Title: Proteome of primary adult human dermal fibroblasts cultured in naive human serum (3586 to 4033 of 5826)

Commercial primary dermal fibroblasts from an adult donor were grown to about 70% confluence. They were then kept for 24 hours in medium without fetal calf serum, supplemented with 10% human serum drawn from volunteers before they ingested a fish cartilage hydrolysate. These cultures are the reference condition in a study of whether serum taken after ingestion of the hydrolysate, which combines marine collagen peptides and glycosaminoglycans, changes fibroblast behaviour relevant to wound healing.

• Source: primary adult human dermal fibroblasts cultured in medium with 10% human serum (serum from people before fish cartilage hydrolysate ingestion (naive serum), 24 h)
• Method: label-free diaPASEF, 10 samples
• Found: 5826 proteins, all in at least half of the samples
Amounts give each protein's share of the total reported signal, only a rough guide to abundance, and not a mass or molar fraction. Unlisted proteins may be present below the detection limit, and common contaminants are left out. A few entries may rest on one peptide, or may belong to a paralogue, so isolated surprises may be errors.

• GOLM2 [Q6P4E1] | 24 ppm
• RNASEH2B [Q5TBB1] | 24 ppm
• SPC25 [Q9HBM1] | 24 ppm
• GAN [Q9H2C0] | 24 ppm
• ZNF593 [O00488] | 24 ppm
• GLA [P06280] | 24 ppm
• CHST3 [Q7LGC8] | 24 ppm
• ALG2 [Q9H553] | 24 ppm
• CBL [P22681] | 24 ppm
• LIMK1 [P53667] | 24 ppm
• DDX52 [Q9Y2R4] | 24 ppm
• MACO1 [Q8N5G2] | 24 ppm
• TK2 [O00142] | 24 ppm
• SMN1 [Q16637] | 24 ppm
• PTAR1 [Q7Z6K3] | 24 ppm
• MGAT2 [Q10469] | 24 ppm
• PRKAB1 [Q9Y478] | 24 ppm
• TUBGCP6 [Q96RT7] | 24 ppm
• PITHD1 [Q9GZP4] | 24 ppm
• PPIL1 [Q9Y3C6] | 24 ppm
• PHETA2 [Q6ICB4] | 24 ppm
• HIP1R [O75146] | 24 ppm
• NDUFS8 [O00217] | 24 ppm
• NDUFA3 [O95167] | 24 ppm
• PUM2 [Q8TB72] | 24 ppm
• ATP6V1F [Q16864] | 24 ppm
• TCP11L1 [Q9NUJ3] | 24 ppm
• RHBDF1 [Q96CC6] | 24 ppm
• FNBP4 [Q8N3X1] | 24 ppm
• MRPL16 [Q9NX20] | 24 ppm
• CHMP1B [Q7LBR1] | 24 ppm
• WDR33 [Q9C0J8] | 24 ppm
• LYSMD2 [Q8IV50] | 24 ppm
• UBAC2 [Q8NBM4] | 24 ppm
• PTPN14 [Q15678] | 24 ppm
• BCKDK [O14874] | 24 ppm
• NUF2 [Q9BZD4] | 24 ppm
• COMMD8 [Q9NX08] | 24 ppm
• DCAF16 [Q9NXF7] | 24 ppm
• APOOL [Q6UXV4] | 24 ppm
• ALDH3A1 [P30838] | 24 ppm
• SASH1 [O94885] | 24 ppm
• TOX4 [O94842] | 24 ppm
• FDFT1 [P37268] | 24 ppm
• MME [P08473] | 24 ppm
• ZWINT [O95229] | 24 ppm
• CACNG6 [Q9BXT2] | 24 ppm
• DVL2 [O14641] | 24 ppm
• SERPINE2 [P07093] | 24 ppm
• WDR45 [Q9Y484] | 24 ppm
• PUS7L [Q9H0K6] | 24 ppm
• PPIH [O43447] | 24 ppm
• PPTC7 [Q8NI37] | 24 ppm
• ERAP1 [Q9NZ08] | 24 ppm
• BCAS2 [O75934] | 24 ppm
• NCBP3 [Q53F19] | 24 ppm
• LRCH3 [Q96II8] | 24 ppm
• PRP4K [Q13523] | 24 ppm
• RAB4B [P61018] | 24 ppm
• C1GALT1C1 [Q96EU7] | 24 ppm
• TDP1 [Q9NUW8] | 24 ppm
• PAK4 [O96013] | 24 ppm
• RNF14 [Q9UBS8] | 24 ppm
• GLTP [Q9NZD2] | 24 ppm
• PALMD [Q9NP74] | 24 ppm
• ACP2 [P11117] | 24 ppm
• CST3 [P01034] | 24 ppm
• NT5C [Q8TCD5] | 24 ppm
• ARMH3 [Q5T2E6] | 23 ppm
• PI4KB [Q9UBF8] | 23 ppm
• EIF4E2 [O60573] | 23 ppm
• RAB30 [Q15771] | 23 ppm
• EFNB1 [P98172] | 23 ppm
• EXOSC2 [Q13868] | 23 ppm
• LSM14B [Q9BX40] | 23 ppm
• RRN3 [Q9NYV6] | 23 ppm
• SIGMAR1 [Q99720] | 23 ppm
• SHPK [Q9UHJ6] | 23 ppm
• SCAMP2 [O15127] | 23 ppm
• ARHGEF12 [Q9NZN5] | 23 ppm
• DPH2 [Q9BQC3] | 23 ppm
• PDZRN3 [Q9UPQ7] | 23 ppm
• PTPN9 [P43378] | 23 ppm
• CTDP1 [Q9Y5B0] | 23 ppm
• TCF25 [Q9BQ70] | 23 ppm
• COMMD2 [Q86X83] | 23 ppm
• ACOX3 [O15254] | 23 ppm
• DPYD [Q12882] | 23 ppm
• LIMD1 [Q9UGP4] | 23 ppm
• TOR1B [O14657] | 23 ppm
• GPATCH11 [Q8N954] | 23 ppm
• CALHM2 [Q9HA72] | 23 ppm
• METTL14 [Q9HCE5] | 23 ppm
• SELENON [Q9NZV5] | 23 ppm
• PURA [Q00577] | 23 ppm
• BACC1 [Q8IXM2] | 23 ppm
• MDFIC [Q9P1T7] | 23 ppm
• CFB [P00751] | 23 ppm
• MCCC1 [Q96RQ3] | 23 ppm
• CAPNS2 [Q96L46] | 23 ppm
• CCDC51 [Q96ER9] | 23 ppm
• MEIS1 [O00470] | 23 ppm
• UBE2T [Q9NPD8] | 23 ppm
• PHKG2 [P15735] | 23 ppm
• CENPB [P07199] | 23 ppm
• TP53RK [Q96S44] | 23 ppm
• MIB1 [Q86YT6] | 23 ppm
• METTL1 [Q9UBP6] | 23 ppm
• MAGED1 [Q9Y5V3] | 23 ppm
• FCHSD1 [Q86WN1] | 23 ppm
• NCAPG2 [Q86XI2] | 23 ppm
• HTT [P42858] | 23 ppm
• DLGAP4 [Q9Y2H0] | 23 ppm
• EHMT1 [Q9H9B1] | 23 ppm
• IVNS1ABP [Q9Y6Y0] | 23 ppm
• ATP1B1 [P05026] | 23 ppm
• DIS3L2 [Q8IYB7] | 23 ppm
• SNRNP27 [Q8WVK2] | 23 ppm
• HNRNPLL [Q8WVV9] | 23 ppm
• MRPS34 [P82930] | 23 ppm
• CDC27 [P30260] | 23 ppm
• RILPL1 [Q5EBL4] | 23 ppm
• SMARCA4 [P51532] | 23 ppm
• TOLLIP [Q9H0E2] | 23 ppm
• ISG15 [P05161] | 23 ppm
• CPT2 [P23786] | 23 ppm
• APOA5 [Q6Q788] | 23 ppm
• CAPN7 [Q9Y6W3] | 23 ppm
• MOCS3 [O95396] | 23 ppm
• FBXO22 [Q8NEZ5] | 23 ppm
• MAD2L1BP [Q15013] | 23 ppm
• CCDC25 [Q86WR0] | 23 ppm
• HSPA12A [O43301] | 23 ppm
• NAPRT [Q6XQN6] | 23 ppm
• ATN1 [P54259] | 23 ppm
• RCCD1 [A6NED2] | 23 ppm
• COL10A1 [Q03692] | 23 ppm
• RAB33B [Q9H082] | 23 ppm
• IRS1 [P35568] | 23 ppm
• C1R [P00736] | 23 ppm
• ANP32E [Q9BTT0] | 23 ppm
• MRPS25 [P82663] | 23 ppm
• EIF1AD [Q8N9N8] | 23 ppm
• GPATCH4 [Q5T3I0] | 23 ppm
• LSM14A [Q8ND56] | 23 ppm
• AMFR [Q9UKV5] | 22 ppm
• MRM3 [Q9HC36] | 22 ppm
• TBC1D4 [O60343] | 22 ppm
• CHEK1 [O14757] | 22 ppm
• SNX7 [Q9UNH6] | 22 ppm
• PTTG1/PTTG2 [O95997] | 22 ppm
• BUD13 [Q9BRD0] | 22 ppm
• WDR70 [Q9NW82] | 22 ppm
• GSTM5 [P46439] | 22 ppm
• RNF11 [Q9Y3C5] | 22 ppm
• FBLN5 [Q9UBX5] | 22 ppm
• ATE1 [O95260] | 22 ppm
• SVIP [Q8NHG7] | 22 ppm
• OSR1 [Q8TAX0] | 22 ppm
• UTP4 [Q969X6] | 22 ppm
• PARD3 [Q8TEW0] | 22 ppm
• IFIT1 [P09914] | 22 ppm
• PRR11 [Q96HE9] | 22 ppm
• POGLUT1 [Q8NBL1] | 22 ppm
• PPP1R2 [P41236] | 22 ppm
• DDX20 [Q9UHI6] | 22 ppm
• SMCHD1 [A6NHR9] | 22 ppm
• SLFN5 [Q08AF3] | 22 ppm
• RNF31 [Q96EP0] | 22 ppm
• MRPL34 [Q9BQ48] | 22 ppm
• RBM6 [P78332] | 22 ppm
• ZC3H7A [Q8IWR0] | 22 ppm
• ABI2 [Q9NYB9] | 22 ppm
• DNMBP [Q6XZF7] | 22 ppm
• GLCE [O94923] | 22 ppm
• CPSF3 [Q9UKF6] | 22 ppm
• NQO2 [P16083] | 22 ppm
• IKBKB [O14920] | 22 ppm
• SYNPO2 [Q9UMS6] | 22 ppm
• KCTD10 [Q9H3F6] | 22 ppm
• LMAN2L [Q9H0V9] | 22 ppm
• COMMD6 [Q7Z4G1] | 22 ppm
• TMEM63A [O94886] | 22 ppm
• RCC1L [Q96I51] | 22 ppm
• QSOX2 [Q6ZRP7] | 22 ppm
• KIF13A [Q9H1H9] | 22 ppm
• CMTM6 [Q9NX76] | 22 ppm
• KIN [O60870] | 22 ppm
• FTO [Q9C0B1] | 22 ppm
• SPRYD7 [Q5W111] | 22 ppm
• NDUFC2 [O95298] | 22 ppm
• WAC [Q9BTA9] | 22 ppm
• ITPRID2 [P28290] | 22 ppm
• CSTF2T [Q9H0L4] | 22 ppm
• TIA1 [P31483] | 22 ppm
• SIRT5 [Q9NXA8] | 22 ppm
• RABGGTB [P53611] | 22 ppm
• NTSR1 [P30989] | 22 ppm
• RASAL2 [Q9UJF2] | 22 ppm
• AAGAB [Q6PD74] | 22 ppm
• SAAL1 [Q96ER3] | 22 ppm
• SIPA1L1 [O43166] | 22 ppm
• BICD1 [Q96G01] | 22 ppm
• UFSP2 [Q9NUQ7] | 22 ppm
• CDK2 [P24941] | 22 ppm
• PYGL [P06737] | 22 ppm
• SLC49A4 [Q96SL1] | 22 ppm
• MPDZ [O75970] | 22 ppm
• FCHO2 [Q0JRZ9] | 22 ppm
• PEX11B [O96011] | 22 ppm
• SYNJ2 [O15056] | 22 ppm
• GINS2 [Q9Y248] | 22 ppm
• MORF4L2 [Q15014] | 22 ppm
• FRYL [O94915] | 22 ppm
• STARD13 [Q9Y3M8] | 22 ppm
• HEG1 [Q9ULI3] | 22 ppm
• USP47 [Q96K76] | 21 ppm
• MIA2 [Q96PC5] | 21 ppm
• DNASE1L1 [P49184] | 21 ppm
• SF3B6 [Q9Y3B4] | 21 ppm
• TMEM123 [Q8N131] | 21 ppm
• ZC3H18 [Q86VM9] | 21 ppm
• UBR1 [Q8IWV7] | 21 ppm
• HMG20A [Q9NP66] | 21 ppm
• IFT27 [Q9BW83] | 21 ppm
• ZFYVE1 [Q9HBF4] | 21 ppm
• WDR6 [Q9NNW5] | 21 ppm
• BCL10 [O95999] | 21 ppm
• RAP2B [P61225] | 21 ppm
• TOE1 [Q96GM8] | 21 ppm
• SPOUT1 [Q5T280] | 21 ppm
• PAM16 [Q9Y3D7] | 21 ppm
• ACBD6 [Q9BR61] | 21 ppm
• PTPN2 [P17706] | 21 ppm
• PGGT1B [P53609] | 21 ppm
• PDF [Q9HBH1] | 21 ppm
• QRSL1 [Q9H0R6] | 21 ppm
• GMFB [P60983] | 21 ppm
• UTP6 [Q9NYH9] | 21 ppm
• MAP3K20 [Q9NYL2] | 21 ppm
• NECTIN3 [Q9NQS3] | 21 ppm
• ZSWIM8 [A7E2V4] | 21 ppm
• ACD [Q96AP0] | 21 ppm
• CDK7 [P50613] | 21 ppm
• CDC40 [O60508] | 21 ppm
• KPNA4 [O00629] | 21 ppm
• SLTM [Q9NWH9] | 21 ppm
• ACAD8 [Q9UKU7] | 21 ppm
• MAP3K2 [Q9Y2U5] | 21 ppm
• FMC1 [Q96HJ9] | 21 ppm
• MED23 [Q9ULK4] | 21 ppm
• METTL2B [Q6P1Q9] | 21 ppm
• RPP14 [O95059] | 21 ppm
• WWP2 [O00308] | 21 ppm
• EMC7 [Q9NPA0] | 21 ppm
• EPN2 [O95208] | 21 ppm
• MRPL22 [Q9NWU5] | 21 ppm
• PRPF38A [Q8NAV1] | 21 ppm
• KIF4A [O95239] | 21 ppm
• DNAJC17 [Q9NVM6] | 21 ppm
• BCL2L12 [Q9HB09] | 21 ppm
• PRSS23 [O95084] | 21 ppm
• VPS52 [Q8N1B4] | 21 ppm
• DPH5 [Q9H2P9] | 21 ppm
• TBC1D24 [Q9ULP9] | 21 ppm
• TBC1D20 [Q96BZ9] | 21 ppm
• DAXX [Q9UER7] | 21 ppm
• RABGAP1L [Q5R372] | 21 ppm
• TPP1 [O14773] | 21 ppm
• FZD7 [O75084] | 21 ppm
• ATP6V1D [Q9Y5K8] | 21 ppm
• CTSS [P25774] | 21 ppm
• TCTN3 [Q6NUS6] | 21 ppm
• COQ3 [Q9NZJ6] | 21 ppm
• NELFCD [Q8IXH7] | 21 ppm
• MTRR [Q9UBK8] | 21 ppm
• MBOAT1 [Q6ZNC8] | 21 ppm
• TBC1D17 [Q9HA65] | 21 ppm
• RPTOR [Q8N122] | 21 ppm
• TK1 [P04183] | 21 ppm
• HDDC2 [Q7Z4H3] | 21 ppm
• SUMO1 [P63165] | 21 ppm
• HDAC7 [Q8WUI4] | 21 ppm
• ITGA1 [P56199] | 21 ppm
• DCUN1D5 [Q9BTE7] | 21 ppm
• CMTR1 [Q8N1G2] | 21 ppm
• NAA35 [Q5VZE5] | 21 ppm
• GGACT [Q9BVM4] | 21 ppm
• BAG4 [O95429] | 21 ppm
• MRPL19 [P49406] | 21 ppm
• HSD17B11 [Q8NBQ5] | 21 ppm
• MAP3K7 [O43318] | 21 ppm
• UPRT [Q96BW1] | 21 ppm
• WNT5B [Q9H1J7] | 21 ppm
• PSRC1 [Q6PGN9] | 21 ppm
• SLC1A4 [P43007] | 21 ppm
• PARP14 [Q460N5] | 20 ppm
• SCAF11 [Q99590] | 20 ppm
• FBN2 [P35556] | 20 ppm
• THOC5 [Q13769] | 20 ppm
• CDKN2AIP [Q9NXV6] | 20 ppm
• SLIT3 [O75094] | 20 ppm
• TNFAIP8 [O95379] | 20 ppm
• NVL [O15381] | 20 ppm
• CTHRC1 [Q96CG8] | 20 ppm
• BORCS5 [Q969J3] | 20 ppm
• TCF12 [Q99081] | 20 ppm
• BLOC1S1 [P78537] | 20 ppm
• IGSF8 [Q969P0] | 20 ppm
• ATG101 [Q9BSB4] | 20 ppm
• SKA2 [Q8WVK7] | 20 ppm
• PRTFDC1 [Q9NRG1] | 20 ppm
• WDR13 [Q9H1Z4] | 20 ppm
• TBC1D13 [Q9NVG8] | 20 ppm
• MVB12A [Q96EY5] | 20 ppm
• CZIB [Q9NWV4] | 20 ppm
• FOSL1 [P15407] | 20 ppm
• GABPA [Q06546] | 20 ppm
• PPP2R5B [Q15173] | 20 ppm
• PHYHD1 [Q5SRE7] | 20 ppm
• FOXO3 [O43524] | 20 ppm
• TMEM11 [P17152] | 20 ppm
• TTL [Q8NG68] | 20 ppm
• TMEM65 [Q6PI78] | 20 ppm
• RSF1 [Q96T23] | 20 ppm
• CHERP [Q8IWX8] | 20 ppm
• EPHB3 [P54753] | 20 ppm
• INTS11 [Q5TA45] | 20 ppm
• SERPINA4 [P29622] | 20 ppm
• DUSP14 [O95147] | 20 ppm
• CLDN11 [O75508] | 20 ppm
• LIN37 [Q96GY3] | 20 ppm
• MEX3D [Q86XN8] | 20 ppm
• C15orf40 [Q8WUR7] | 20 ppm
• CALCOCO1 [Q9P1Z2] | 20 ppm
• IGFALS [P35858] | 20 ppm
• CAMKK2 [Q96RR4] | 20 ppm
• EYA3 [Q99504] | 20 ppm
• CGGBP1 [Q9UFW8] | 20 ppm
• C3orf38 [Q5JPI3] | 20 ppm
• STEAP1 [Q9UHE8] | 20 ppm
• EIF2B4 [Q9UI10] | 20 ppm
• GCC1 [Q96CN9] | 20 ppm
• SYDE1 [Q6ZW31] | 20 ppm
• DPP4 [P27487] | 20 ppm
• FOXK1 [P85037] | 20 ppm
• SLC5A3 [P53794] | 20 ppm
• MAD2L1 [Q13257] | 20 ppm
• UBP1 [Q9NZI7] | 20 ppm
• PIGU [Q9H490] | 20 ppm
• ABHD12 [Q8N2K0] | 20 ppm
• NAGLU [P54802] | 20 ppm
• MED14 [O60244] | 20 ppm
• LHPP [Q9H008] | 20 ppm
• SLX9 [Q9NSI2] | 20 ppm
• POGZ [Q7Z3K3] | 20 ppm
• ACBD5 [Q5T8D3] | 20 ppm
• LXN [Q9BS40] | 20 ppm
• NGDN [Q8NEJ9] | 20 ppm
• EEF1E1 [O43324] | 20 ppm
• DIAPH3 [Q9NSV4] | 20 ppm
• NDUFV1 [P49821] | 20 ppm
• IBA57 [Q5T440] | 20 ppm
• FBXW11 [Q9UKB1] | 20 ppm
• CALCOCO2 [Q13137] | 20 ppm
• NSMAF [Q92636] | 20 ppm
• HERC3 [Q15034] | 20 ppm
• WAPL [Q7Z5K2] | 20 ppm
• AKAP9 [Q99996] | 20 ppm
• DHCR24 [Q15392] | 20 ppm
• CISD1 [Q9NZ45] | 20 ppm
• NAV1 [Q8NEY1] | 20 ppm
• KIF3A [Q9Y496] | 20 ppm
• WRNIP1 [Q96S55] | 20 ppm
• TNXB [P22105] | 20 ppm
• RASSF8 [Q8NHQ8] | 20 ppm
• ATRX [P46100] | 20 ppm
• PPM1B [O75688] | 20 ppm
• PCCA [P05165] | 20 ppm
• SCYL2 [Q6P3W7] | 20 ppm
• TKFC [Q3LXA3] | 20 ppm
• SEL1L [Q9UBV2] | 20 ppm
• COG6 [Q9Y2V7] | 20 ppm
• LRRC57 [Q8N9N7] | 20 ppm
• TRIM33 [Q9UPN9] | 20 ppm
• WDR48 [Q8TAF3] | 20 ppm
• COLEC11 [Q9BWP8] | 20 ppm
• TBC1D8B [Q0IIM8] | 20 ppm
• ADNP [Q9H2P0] | 19 ppm
• ZC3H15 [Q8WU90] | 19 ppm
• NCOA2 [Q15596] | 19 ppm
• PTBP2 [Q9UKA9] | 19 ppm
• CRYL1 [Q9Y2S2] | 19 ppm
• NSA2 [O95478] | 19 ppm
• CEP43 [O95684] | 19 ppm
• MED29 [Q9NX70] | 19 ppm
• PTPRM [P28827] | 19 ppm
• DIP2B [Q9P265] | 19 ppm
• FMN2 [Q9NZ56] | 19 ppm
• DGAT1 [O75907] | 19 ppm
• TBC1D23 [Q9NUY8] | 19 ppm
• RUNX1 [Q01196] | 19 ppm
• WIZ [O95785] | 19 ppm
• SUZ12 [Q15022] | 19 ppm
• CTIF [O43310] | 19 ppm
• MAGT1 [Q9H0U3] | 19 ppm
• UEVLD [Q8IX04] | 19 ppm
• NEO1 [Q92859] | 19 ppm
• SLC9A6 [Q92581] | 19 ppm
• CYB561D2 [O14569] | 19 ppm
• PIK3R1 [P27986] | 19 ppm
• MAPKAPK3 [Q16644] | 19 ppm
• WDR37 [Q9Y2I8] | 19 ppm
• TRMT5 [Q32P41] | 19 ppm
• NRBP2 [Q9NSY0] | 19 ppm
• CDKAL1 [Q5VV42] | 19 ppm
• PNMA1 [Q8ND90] | 19 ppm
• TMEM33 [P57088] | 19 ppm
• NT5DC2 [Q9H857] | 19 ppm
• ARHGAP21 [Q5T5U3] | 19 ppm
• VPS33A [Q96AX1] | 19 ppm
• THUMPD3 [Q9BV44] | 19 ppm
• PEX16 [Q9Y5Y5] | 19 ppm
• UGGT2 [Q9NYU1] | 19 ppm
• ZGPAT [Q8N5A5] | 19 ppm
• FKBP5 [Q13451] | 19 ppm
• GTF3C1 [Q12789] | 19 ppm
• FTSJ1 [Q9UET6] | 19 ppm
• PHAX [Q9H814] | 19 ppm
• COL3A1 [P02461] | 19 ppm
• LMF2 [Q9BU23] | 19 ppm
• MYO1D [O94832] | 19 ppm
• GPR176 [Q14439] | 19 ppm
• GORAB [Q5T7V8] | 19 ppm
• ABHD6 [Q9BV23] | 19 ppm
• ZNG1B/ZNG1A [Q8IUF1] | 19 ppm
• GNL3 [Q9BVP2] | 19 ppm
• CAMLG [P49069] | 19 ppm
• EDEM3 [Q9BZQ6] | 19 ppm
• SPG21 [Q9NZD8] | 19 ppm
• GCC2 [Q8IWJ2] | 19 ppm
• MICU1 [Q9BPX6] | 19 ppm
• RNMT [O43148] | 19 ppm
• TBC1D10A [Q9BXI6] | 19 ppm
• CEP192 [Q8TEP8] | 19 ppm
• CRIP1 [P50238] | 19 ppm
• POLR3A [O14802] | 19 ppm
• GALE [Q14376] | 19 ppm